# 110677764 (60S ribosomal protein L13a), Aedes aegypti

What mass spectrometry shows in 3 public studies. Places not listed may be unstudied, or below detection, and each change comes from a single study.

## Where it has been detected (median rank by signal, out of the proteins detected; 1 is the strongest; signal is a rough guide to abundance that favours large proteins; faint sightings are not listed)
- Aag-2 cells (Aedes aegypti with Chikungunya virus) — #51 of 1300 (1 study)
- Aag-2 cells — #60 of 1400 (1 study)
- embryo (Aedes aegypti with Wolbachia pipientis) — #210 of 1000 (1 study)
- larva — #220 of 860 (1 study)
- testis (Aedes aegypti with Wolbachia pipientis) — #400 of 2400 (1 study)